== Oryza sativa Os10g0205200 – Ubiquitin-fold modifier-conjugating enzyme 1 ==

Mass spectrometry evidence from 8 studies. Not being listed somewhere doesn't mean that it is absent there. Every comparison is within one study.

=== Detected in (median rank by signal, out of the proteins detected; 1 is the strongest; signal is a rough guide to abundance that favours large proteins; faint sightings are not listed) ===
leaf: #1100 of 5200 (4 studies, 790 to 1600)
seed: #1200 of 6000 (1 study)
cultured cells: #930 of 1900 (1 study)
anther: #1100 of 1700 (1 study)
shoot (Oryza sativa with Rhizoctonia solani): #1700 of 4300 (1 study)
shoot: #2100 of 4300 (1 study)
seedling: #2400 of 4200 (1 study)